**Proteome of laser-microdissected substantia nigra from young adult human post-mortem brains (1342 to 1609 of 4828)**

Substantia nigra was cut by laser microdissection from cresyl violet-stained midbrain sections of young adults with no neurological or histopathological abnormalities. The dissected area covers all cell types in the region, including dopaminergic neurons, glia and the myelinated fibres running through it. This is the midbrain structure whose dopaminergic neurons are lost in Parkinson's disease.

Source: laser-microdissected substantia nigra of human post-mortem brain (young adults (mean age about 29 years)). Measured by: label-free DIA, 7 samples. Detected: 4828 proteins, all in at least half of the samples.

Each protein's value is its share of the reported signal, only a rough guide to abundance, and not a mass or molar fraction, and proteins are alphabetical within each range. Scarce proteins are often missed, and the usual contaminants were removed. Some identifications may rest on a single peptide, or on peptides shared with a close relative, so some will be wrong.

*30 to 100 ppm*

| gene | protein |
| --- | --- |
| ABHD12 | Lysophosphatidylserine lipase ABHD12 |
| ABLIM1 | Actin-binding LIM protein 1 |
| ACAD8 | Isobutyryl-CoA dehydrogenase, mitochondrial |
| ACHE | Acetylcholinesterase |
| ACSS1 | Acetyl-coenzyme A synthetase 2-like, mitochondrial |
| ACTN2 | Alpha-actinin-2 |
| ACTN4 | Actinin, alpha 4, isoform CRA_a |
| ACTR10 | Actin-related protein 10 |
| ADGRL3 | Adhesion G protein-coupled receptor L3 |
| AIMP2 | Aminoacyl tRNA synthase complex-interacting multifunctional protein 2 |
| AKR7A2 | Aflatoxin B1 aldehyde reductase member 2 |
| ANK3 | Ankyrin-3 |
| ANXA7 | Annexin A7 |
| AP1G1 | AP-1 complex subunit gamma-1 |
| APOOL | MICOS complex subunit MIC27 |
| AQP1 | Aquaporin-1 |
| ARCN1 | Coatomer subunit delta |
| ARF4 | ADP-ribosylation factor 4 |
| ARFGEF3 | Brefeldin A-inhibited guanine nucleotide-exchange protein 3 |
| ARHGEF7 | Rho guanine nucleotide exchange factor 7 |
| ARMC1 | Armadillo repeat-containing protein 1 |
| ATAD1 | Outer mitochondrial transmembrane helix translocase |
| ATAD3A | ATPase family AAA domain-containing protein 3A |
| ATP2C1 | Calcium-transporting ATPase type 2C member 1 |
| ATP6AP2 | Renin receptor |
| AVL9 | Late secretory pathway protein AVL9 homolog |
| BAG6 | Large proline-rich protein BAG6 |
| BCAP31 | B-cell receptor-associated protein 31 |
| BCAT1 | Branched-chain-amino-acid aminotransferase, cytosolic |
| CA14 | Carbonic anhydrase 14 |
| CA5B | Carbonic anhydrase 5B, mitochondrial |
| CACNA2D1 | Voltage-dependent calcium channel subunit alpha-2/delta-1 |
| CAMK2G | Calcium/calmodulin-dependent protein kinase |
| CASK | Peripheral plasma membrane protein CASK |
| CASKIN1 | Caskin-1 |
| CAT | Catalase |
| CBR3 | Carbonyl reductase [NADPH] 3 |
| CDIP1 | Cell death-inducing p53-target protein 1 |
| CHGB | Secretogranin-1 |
| CISD2 | CDGSH iron-sulfur domain-containing protein 2 |
| CKAP4 | Cytoskeleton-associated protein 4 |
| CKAP5 | Cytoskeleton-associated protein 5 |
| CLIP2 | CAP-Gly domain-containing linker protein 2 |
| CMAS | N-acylneuraminate cytidylyltransferase |
| CMBL | Carboxymethylenebutenolidase homolog |
| CMPK2 | UMP-CMP kinase 2, mitochondrial |
| COMT | Catechol O-methyltransferase |
| COPS7A | COP9 signalosome complex subunit 7a |
| CORO1C | Coronin-1C |
| CORO2A | Coronin-2A |
| CPNE6 | Copine-6 |
| CRKL | Crk-like protein |
| CTNNA2 | Catenin alpha-2 |
| CYB5R1 | NADH-cytochrome b5 reductase 1 |
| CYLD | Ubiquitin carboxyl-terminal hydrolase CYLD |
| DAD1 | Dolichyl-diphosphooligosaccharide--protein glycosyltransferase subunit DAD1 |
| DBN1 | Drebrin |
| DCLK2 | Serine/threonine-protein kinase DCLK2 |
| DCTN3 | Dynactin subunit 3 |
| DCTN4 | Dynactin subunit 4 |
| DDX3X | RNA helicase |
| DGKZ | Diacylglycerol kinase zeta |
| DLG1 | Disks large homolog 1 |
| DNAJA4 | DnaJ homolog subfamily A member 4 |
| DNAJC19 | Mitochondrial import inner membrane translocase subunit TIM14 |
| ECI2 | Enoyl-CoA delta isomerase 2 |
| EDNRB | Endothelin receptor type B |
| EEF1B2 | Elongation factor 1-beta |
| EIF3H | Eukaryotic translation initiation factor 3 subunit H |
| EIF3I | Eukaryotic translation initiation factor 3 subunit I |
| EIF4A2 | Eukaryotic initiation factor 4A-II |
| EIPR1 | EARP and GARP complex-interacting protein 1 |
| EPN1 | Epsin-1 |
| ERG28 | Ergosterol biosynthetic protein 28 homolog |
| FAF2 | FAS-associated factor 2 |
| FAM210A | Protein FAM210A |
| FDXR | NADPH:adrenodoxin oxidoreductase, mitochondrial |
| FECH | Ferrochelatase, mitochondrial |
| FGF1 | Fibroblast growth factor 1 |
| FKBP3 | Peptidyl-prolyl cis-trans isomerase FKBP3 |
| FLOT1 | Flotillin-1 |
| FLOT2 | Flotillin-2 |
| FUS | RNA-binding protein FUS |
| GABRA1 | Gamma-aminobutyric acid receptor subunit alpha-1 |
| GCDH | Glutaryl-CoA dehydrogenase, mitochondrial |
| GCLM | Glutamate--cysteine ligase regulatory subunit |
| GGT7 | Glutathione hydrolase 7 |
| GMDS | GDP-mannose 4,6 dehydratase |
| GMFB | Glia maturation factor beta |
| GNAI3 | Guanine nucleotide-binding protein G(i) subunit alpha-3 |
| GNAL | Guanine nucleotide-binding protein G(olf) subunit alpha |
| GNB5 | Guanine nucleotide-binding protein subunit beta-5 |
| GOLGA7B | Golgin subfamily A member 7B |
| GPR37L1 | G-protein coupled receptor 37-like 1 |
| GPS1 | COP9 signalosome complex subunit 1 |
| GSPT1 | Eukaryotic peptide chain release factor GTP-binding subunit ERF3A |
| GSTM3 | Glutathione S-transferase Mu 3 |
| HAPLN1 | Hyaluronan and proteoglycan link protein 1 |
| HGS | Hepatocyte growth factor-regulated tyrosine kinase substrate |
| HINT2 | Adenosine 5'-monophosphoramidase HINT2 |
| HNRNPA1 | Heterogeneous nuclear ribonucleoprotein A1 |
| HSD17B12 | Very-long-chain 3-oxoacyl-CoA reductase |
| HSD17B8 | (3R)-3-hydroxyacyl-CoA dehydrogenase |
| HYCC2 | Hyccin 2 |
| IARS1 | Isoleucine--tRNA ligase, cytoplasmic |
| IGBP1 | Immunoglobulin-binding protein 1 |
| IGHG4 | Immunoglobulin heavy constant gamma 4 |
| IGKV3D-11/IGKV3-11 | Immunoglobulin kappa variable 3D-11 |
| ISCU | Iron-sulfur cluster assembly enzyme ISCU |
| ISOC1 | Isochorismatase domain-containing protein 1 |
| IST1 | IST1 homolog |
| ITFG1 | T-cell immunomodulatory protein |
| ITSN1 | Intersectin-1 |
| JAM2 | Junctional adhesion molecule B |
| KCNAB2 | Voltage-gated potassium channel subunit beta-2 |
| KGD4 | Alpha-ketoglutarate dehydrogenase component 4 |
| KHSRP | Far upstream element-binding protein 2 |
| KIFBP | KIF-binding protein |
| KLC2 | Kinesin light chain 2 |
| KPNB1 | Importin subunit beta-1 |
| KYAT3 | Kynurenine--oxoglutarate transaminase 3 |
| L2HGDH | L-2-hydroxyglutarate dehydrogenase, mitochondrial |
| LAMTOR5 | Ragulator complex protein LAMTOR5 |
| LGALSL | Galectin-related protein |
| LRP1 | Prolow-density lipoprotein receptor-related protein 1 |
| LRRC8A | Volume-regulated anion channel subunit LRRC8A |
| LSM7 | U6 snRNA-associated Sm-like protein LSm7 |
| MACF1 | Microtubule-actin cross-linking factor 1, isoforms 6/7 |
| MACROD2 | ADP-ribose glycohydrolase MACROD2 |
| MAPRE1 | Microtubule-associated protein RP/EB family member 1 |
| MATR3 | Matrin-3 |
| MCAM | Cell surface glycoprotein MUC18 |
| MCCC2 | Methylcrotonoyl-CoA carboxylase beta chain, mitochondrial |
| MGST3 | Glutathione S-transferase 3, mitochondrial |
| MLYCD | Malonyl-CoA decarboxylase, mitochondrial |
| MMUT | Methylmalonyl-CoA mutase, mitochondrial |
| MPI | Mannose-6-phosphate isomerase |
| MPST | 3-mercaptopyruvate sulfurtransferase |
| MRPL13 | Large ribosomal subunit protein uL13m |
| MRPL22 | Large ribosomal subunit protein uL22m |
| MRPS16 | Small ribosomal subunit protein bS16m |
| MRPS24 | Small ribosomal subunit protein uS3m |
| MT-CO1 | Cytochrome c oxidase subunit 1 |
| MT-CYB | Cytochrome b |
| MT-ND4 | NADH-ubiquinone oxidoreductase chain 4 |
| NACA | Nascent polypeptide-associated complex subunit alpha, muscle-specific form |
| NADK2 | NAD kinase 2, mitochondrial |
| NAMPT | Nicotinamide phosphoribosyltransferase |
| NANS | N-acetylneuraminate-9-phosphate synthase |
| NAP1L1 | Nucleosome assembly protein 1-like 1 |
| NCKAP1 | Nck-associated protein 1 |
| NDRG1 | Protein NDRG1 |
| NDUFA3 | NADH dehydrogenase [ubiquinone] 1 alpha subcomplex subunit 3 |
| NRXN1 | Neurexin-1 |
| NTPCR | Cancer-related nucleoside-triphosphatase |
| OAT | Ornithine aminotransferase, mitochondrial |
| OBSL1 | Obscurin-like protein 1 |
| OSTF1 | Osteoclast-stimulating factor 1 |
| P2RY12 | P2Y purinoceptor 12 |
| PAAF1 | Proteasomal ATPase-associated factor 1 |
| PAK2 | Serine/threonine-protein kinase PAK 2 |
| PARP1 | Poly [ADP-ribose] polymerase 1 |
| PCBD1 | Pterin-4-alpha-carbinolamine dehydratase |
| PDE12 | 2',5'-phosphodiesterase 12 |
| PDK2 | [Pyruvate dehydrogenase (acetyl-transferring)] kinase isozyme 2, mitochondrial |
| PIGT | GPI transamidase component PIG-T |
| PITRM1 | Presequence protease, mitochondrial |
| PLBD2 | Putative phospholipase B-like 2 |
| PLCD3 | 1-phosphatidylinositol 4,5-bisphosphate phosphodiesterase delta-3 |
| PLEKHB1 | Pleckstrin homology domain-containing family B member 1 |
| PLS3 | Plastin-3 |
| PLXNB1 | Plexin-B1 |
| PNPO | Pyridoxine-5'-phosphate oxidase |
| PNPT1 | Polyribonucleotide nucleotidyltransferase 1, mitochondrial |
| PPFIA2 | Liprin-alpha-2 |
| PPFIA3 | Liprin-alpha-3 |
| PPP1CA | Serine/threonine-protein phosphatase PP1-alpha catalytic subunit |
| PPP2R5B | Serine/threonine-protein phosphatase 2A 56 kDa regulatory subunit beta isoform |
| PPP2R5D | Serine/threonine-protein phosphatase 2A 56 kDa regulatory subunit delta isoform |
| PPP3CB | Serine/threonine-protein phosphatase 2B catalytic subunit beta isoform |
| PPP3CC | Serine/threonine-protein phosphatase 2B catalytic subunit gamma isoform |
| PRAF2 | PRA1 family protein 2 |
| PREPL | Prolyl endopeptidase-like |
| PRRT3 | Proline-rich transmembrane protein 3 |
| PRXL2A | Peroxiredoxin-like 2A |
| PSMA5 | Proteasome subunit alpha type-5 |
| PSMB7 | Proteasome subunit beta type-7 |
| PSMC3 | 26S proteasome regulatory subunit 6A |
| PSMC6 | 26S proteasome regulatory subunit 10B |
| PSMD1 | 26S proteasome non-ATPase regulatory subunit 1 |
| PSMD4 | 26S proteasome non-ATPase regulatory subunit 4 |
| PSMD9 | 26S proteasome non-ATPase regulatory subunit 9 |
| PTDSS2 | Phosphatidylserine synthase 2 |
| PTGDS | Prostaglandin-H2 D-isomerase |
| PTGR1 | Prostaglandin reductase 1 |
| QARS1 | Glutamine--tRNA ligase |
| RAB11FIP5 | Rab11 family-interacting protein 5 |
| RAB3GAP1 | Rab3 GTPase-activating protein catalytic subunit |
| RAB4A | Ras-related protein Rab-4A |
| RAB4B | Ras-related protein Rab-4B |
| RAD23B | UV excision repair protein RAD23 homolog B |
| RDH11 | Retinol dehydrogenase 11 |
| RDH13 | Retinol dehydrogenase 13 |
| RIN1 | Ras and Rab interactor 1 |
| RNPEP | Aminopeptidase B |
| RPAP3 | RNA polymerase II-associated protein 3 |
| RPL15 | Large ribosomal subunit protein eL15 |
| RPL27 | Large ribosomal subunit protein eL27 |
| RPL35A | Large ribosomal subunit protein eL33 |
| RPLP1 | Large ribosomal subunit protein P1 |
| RPS10 | Small ribosomal subunit protein eS10 |
| RPS4X | Small ribosomal subunit protein eS4, X isoform |
| RPS6KA3 | Ribosomal protein S6 kinase alpha-3 |
| RTCB | RNA-splicing ligase RtcB homolog |
| RUVBL2 | RuvB-like 2 |
| S1PR1 | Sphingosine 1-phosphate receptor 1 |
| SBF1 | Myotubularin-related protein 5 |
| SEC24C | Protein transport protein Sec24C |
| SEC61B | Protein transport protein Sec61 subunit beta |
| SERINC1 | Serine incorporator 1 |
| SERPINH1 | Serpin H1 |
| SFXN5 | Sideroflexin-5 |
| SGTB | Small glutamine-rich tetratricopeptide repeat-containing protein beta |
| SH3GLB2 | Endophilin-B2 |
| SLC7A10 | Asc-type amino acid transporter 1 |
| SLC8A2 | Sodium/calcium exchanger 2 |
| SNRPGP15/SNRPG | Putative small nuclear ribonucleoprotein G-like protein 15 |
| SNTB1 | Beta-1-syntrophin |
| SPAG9 | C-Jun-amino-terminal kinase-interacting protein 4 |
| SRCIN1 | SRC kinase signaling inhibitor 1 |
| STK32C | Serine/threonine-protein kinase 32C |
| STMN2 | Stathmin-2 |
| STRN | Striatin |
| STS | Steryl-sulfatase |
| SUB1 | Activated RNA polymerase II transcriptional coactivator p15 |
| SV2C | Synaptic vesicle glycoprotein 2C |
| SYN3 | Synapsin-3 |
| SYNPR | Synaptoporin |
| SYT7 | Synaptotagmin-7 |
| TATDN1 | Deoxyribonuclease TATDN1 |
| TBC1D9B | TBC1 domain family member 9B |
| TBCD | Tubulin-specific chaperone D |
| TBL2 | Transducin beta-like protein 2 |
| TENM4 | Teneurin-4 |
| TIMM10 | Mitochondrial import inner membrane translocase subunit Tim10 |
| TINAGL1 | Tubulointerstitial nephritis antigen-like |
| TMEM163 | Transmembrane protein 163 |
| TMX1 | Thioredoxin-related transmembrane protein 1 |
| TMX4 | Thioredoxin-related transmembrane protein 4 |
| TNPO2 | Transportin-2 |
| TRAPPC3 | Trafficking protein particle complex subunit 3 |
| TRIM3 | Tripartite motif-containing protein 3 |
| TSC22D1 | TSC22 domain family protein 1 |
| TUBA1A | Tubulin alpha chain |
| TXNDC5 | Thioredoxin domain-containing protein 5 |
| TYMP | Thymidine phosphorylase |
| UBA3 | NEDD8-activating enzyme E1 catalytic subunit |
| UBE2Z | Ubiquitin-conjugating enzyme E2 Z |
| UCHL3 | Ubiquitin carboxyl-terminal hydrolase isozyme L3 |
| UPF1 | Regulator of nonsense transcripts 1 |
| USP15 | Ubiquitin carboxyl-terminal hydrolase 15 |
| USP7 | Ubiquitin carboxyl-terminal hydrolase 7 |
| VARS1 | Valine--tRNA ligase |
| VBP1 | Prefoldin subunit 3 |
| VPS45 | Vacuolar protein sorting-associated protein 45 |
| WARS1 | Tryptophan--tRNA ligase, cytoplasmic |
| ZMPSTE24 | CAAX prenyl protease 1 homolog |
| ZYX | Zyxin |